## Myeloblastin (Prtn3), Mus musculus [Q61096]

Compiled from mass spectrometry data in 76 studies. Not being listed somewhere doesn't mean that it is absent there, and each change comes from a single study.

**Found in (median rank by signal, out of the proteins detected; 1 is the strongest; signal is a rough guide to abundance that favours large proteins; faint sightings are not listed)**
- forearm bone  #86 of 6400 (1 study)
- lineage-negative bone marrow cells  #76 of 4000 (1 study)
- calvaria  #89 of 4600 (1 study)
- pelvis  #110 of 6100 (1 study)
- bone marrow neutrophils  #100 of 3700 (4 studies, 57 to 150)
- bone marrow  #100 of 2600 (5 studies, 82 to 560)
- blood progenitor cells  #220 of 8300 (1 study)
- bone marrow inflammatory monocytes  #210 of 6700 (1 study)
- lung neutrophils  #200 of 4000 (2 studies, 97 to 310)
- Hoxb8 progenitor cells  #270 of 4800 (1 study)
- Hoxb8-derived neutrophils  #250 of 3900 (1 study)
- femur  #260 of 3700 (2 studies, 110 to 400)
- monocytic MDSCs  #220 of 1900 (1 study)
- myeloid-derived suppressor cells  #120 of 340 (1 study)
- bone marrow monocytes  #420 of 4100 (1 study)
- blood myeloid cells  #520 of 6000 (1 study)
- cochlea  #310 of 1300 (1 study)
- AML cells  #680 of 5600 (1 study)
- preosteoclasts  #740 of 5600 (1 study)
- bronchoalveolar lavage fluid  #440 of 1300 (2 studies, 250 to 630)
- spleen  #1100 of 7500 (9 studies, middle half 940 to 2300)
- synovial fluid  #590 of 2000 (1 study)
- saliva  #750 of 2700 (1 study)
- urine  #360 of 640 (3 studies, 190 to 860)
- LSK hematopoietic stem and progenitor cells  #680 of 1500 (1 study)
- colon  #2100 of 7500 (3 studies, 2000 to 4600)
- fetal liver HSPCs  #1500 of 3800 (1 study)
- spinal cord macrophages  #2800 of 8400 (1 study)
- leukemia stem cells  #2400 of 6100 (2 studies, 72 to 4800)
- hematopoietic stem cells  #2600 of 5100 (2 studies, 330 to 4800)
- lung  #3000 of 6300 (12 studies, middle half 2400 to 3300)
- hematopoietic progenitor cells  #3100 of 6600 (1 study)
- splenic red pulp macrophages  #3100 of 6400 (1 study)
- brain endothelial cells  #3600 of 5500 (1 study)
- microglia  #5100 of 7800 (2 studies, 4000 to 6200)

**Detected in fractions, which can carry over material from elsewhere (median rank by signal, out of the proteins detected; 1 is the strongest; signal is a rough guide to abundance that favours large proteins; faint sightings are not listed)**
- bone marrow neutrophils, neutrophil extracellular traps  #97 of 4600 (1 study)
- bone marrow neutrophils, neutrophil extracellular traps (Mus musculus with SFTS virus)  #120 of 4200 (1 study)
- bone marrow, membranes  #560 of 8500 (1 study)
- bone marrow c-Kit+ cells, culture medium  #200 of 1000 (1 study)
- bone marrow, cytoplasm  #1600 of 7300 (1 study)

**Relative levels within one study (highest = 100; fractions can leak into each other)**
- lung 100, spleen 29
- bone marrow 100

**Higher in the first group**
- 12 days after Trypanosoma brucei brucei infection vs before infection, in haptoglobin-knockout mice, in blood plasma of haptoglobin-knockout mice: quantified only in Hp-/-, infected (n=3)
- DSS colitis vs untreated, in FFPE colon tissue of mice: quantified only in DSS (n=3)
- RDEB vs wild type, 3-4 weeks old, in forepaws of mice: quantified only in RDEB 4 wk (n=3)
- high-fat diet, L-NAME and chronic hypoxia vs standard chow diet, in left ventricle of adult mice: 3.4-fold (n=5)
- Slc6a6 (TauT) knockout vs wild type, in Lin-negative leukemia stem cells sorted from spleens of leukemic mice: 19-fold (n=5)
- CDAHFD vs regular chow, in liver of mice: quantified only in CDAHFD (n=6)
- hepatocyte Tsc1 knockout with RagA GTP vs wild type, in livers of adult female mice after 24 h fasting: 1.9-fold (n=4)
- LPS plus insulin vs saline control, in lung of adult male C57BL/6 mice: quantified only in LPS + insulin (n=3)
- 4T1 tumor-bearing sham-irradiated vs non-tumor-bearing control, in lungs of adult female Balb/c mice: 31-fold (n=4)
- Bothrops jararaca venom (3 h) vs saline, in lung of mice: 3.2-fold (n=6)
- monocytic MDSC vs TAM, in purified monocytic myeloid-derived suppressor cells differentiated ex vivo from bone marrow of C57BL/6 mice vs ex vivo differentiated bone marrow-derived myeloid cells of C57BL/6 mice cultured in B16F0-MCSF conditioned medium: 19-fold (n=3)
- imiquimod with vehicle gel vs vehicle gel only, in back skin of adult mice: quantified only in IMQ + vehicle (n=6)
- proximal tubule megalin deletion vs Cre-negative control, before cardiac arrest and CPR, in 24 h urine collections from adult LRP2(fl/fl);apoE-Cre mice: 2.6-fold (n=2)

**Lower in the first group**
- GATA-2 -77 enhancer mutant vs wild type, in FACS-sorted blood progenitor cells from mice: 3.4-fold (n=3)
- methyl beta-cyclodextrin (24 h) vs vehicle, in membrane fraction of bone marrow cells from INR leukemic mice cultured ex vivo: 3.4-fold (n=3)
- Compound 27 Elovl1 inhibitor (7 days) vs vehicle, in membrane fraction of bone marrow cells from INR leukemic mice co-cultured with bone marrow endothelial cells: 5-fold (n=3)
- Cideb ASO vs control ASO, both on CDAHFD, in liver of mice fed a choline-deficient, L-amino acid-defined, high-fat diet: 2.3-fold (n=6)
- 4 weeks vs 1 week of age, in liver of C57BL/6J mice: quantified only in 1 week (n=10)
- zileuton vs vehicle gel, both with imiquimod, in back skin of adult mice: 4.8-fold (n=6)
- cligosiban vs vehicle gel, both with imiquimod, in back skin of adult mice: 11-fold (n=6)
- anti-IL-17RA antibody vs vehicle gel, both with imiquimod, in back skin of adult mice: 9.8-fold (n=6)
- 4 weeks vs 1 week of age, in spleen of C57BL/6J mice: 2.2-fold (n=10)

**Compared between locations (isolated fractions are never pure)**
- lung vs kidney, in Mus musculus: quantified only in lung (n=3)
- lung vs liver, ZT7, in Mus musculus nuclear extract: quantified only in Lung ZT7 (n=3)
- thymus vs spleen, in Mus musculus: quantified only in spleen (n=3)